Rattus norvegicus Immunoglobulin superfamily, member 8 (Igsf8)

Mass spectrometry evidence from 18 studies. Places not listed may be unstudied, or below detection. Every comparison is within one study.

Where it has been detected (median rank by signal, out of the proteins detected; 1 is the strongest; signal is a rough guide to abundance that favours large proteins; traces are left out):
brain: no. 300 of 3300 (3 studies, 290 to 650)
hippocampus: no. 420 of 6000 (4 studies, 310 to 730)
cerebellum molecular layer: no. 430 of 5100 (1 study)
cerebellar white matter: no. 540 of 4900 (1 study)
trigeminal ganglion: no. 640 of 4800 (1 study)
frontal cortex: no. 700 of 4800 (1 study)
spinal cord: no. 840 of 6700 (2 studies, 680 to 1000)
bone marrow mesenchymal stromal cells: no. 2900 of 7300 (1 study)
INS-1E cells: no. 3500 of 10000 (1 study)
NR8383 cells: no. 3600 of 6000 (1 study)
neurointermediate lobe of pituitary: no. 4000 of 7400 (2 studies, 3800 to 4200)
glomerulus: no. 3800 of 6200 (1 study)

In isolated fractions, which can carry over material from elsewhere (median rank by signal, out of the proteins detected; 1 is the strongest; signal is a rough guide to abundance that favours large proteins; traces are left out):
INS-1E cells, nucleus: no. 2600 of 9300 (1 study)

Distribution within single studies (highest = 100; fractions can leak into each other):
fractions of INS-1E cells: nucleus 100, whole 72, membranes 70, cytoplasm 13

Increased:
rat alveolar macrophage NR8383 cells; iE-DAP (24 h) vs untreated: 1.7× (n=4)

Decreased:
hippocampus of 8.5-month-old male rats; NHE6 knockout vs wild type: 1.7× (n=7)

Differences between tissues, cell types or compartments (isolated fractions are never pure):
Rattus norvegicus; brain vs liver: quantified only in brain (n=3)
Rattus norvegicus INS-1E cells; cytoplasm vs total lysate: 6.7× lower (n=3)